# Schizosaccharomyces pombe Probable peptide methionine sulfoxide reductase (mxr1)

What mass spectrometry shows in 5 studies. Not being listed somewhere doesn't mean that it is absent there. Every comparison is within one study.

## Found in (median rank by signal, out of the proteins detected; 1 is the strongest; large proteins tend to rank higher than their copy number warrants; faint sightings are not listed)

* cultured cells [no. 1100 of 3000 (2 studies, 1100 to 1200)]

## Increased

* phosphate-free medium for 4 h vs before starvation — Schizosaccharomyces pombe whole-cell lysates — 1.6x
* phosphate-free medium for 8 h vs before starvation — Schizosaccharomyces pombe whole-cell lysates — 2.3x
* phosphate-free medium for 12 h vs before starvation — Schizosaccharomyces pombe whole-cell lysates — 2.6x
* phosphate-free medium for 24 h vs before starvation — Schizosaccharomyces pombe whole-cell lysates — 2.9x
* phosphate starvation for 12 h vs phosphate-replete medium — culture medium of Schizosaccharomyces pombe cells grown in defined synthetic medium for 12 h — 4.7x (n=3)

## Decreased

* thiamine (4 h, slp1 repression) vs 0 h — fission yeast p41-nmt1:slp1 cells grown in EMM — 1.6x (n=4)
* thiamine (5 h, slp1 repression) vs 0 h — fission yeast p41-nmt1:slp1 cells grown in EMM — 1.6x (n=4)
* thiamine (6 h, slp1 repression) vs 0 h — fission yeast p41-nmt1:slp1 cells grown in EMM — 2.1x (n=4)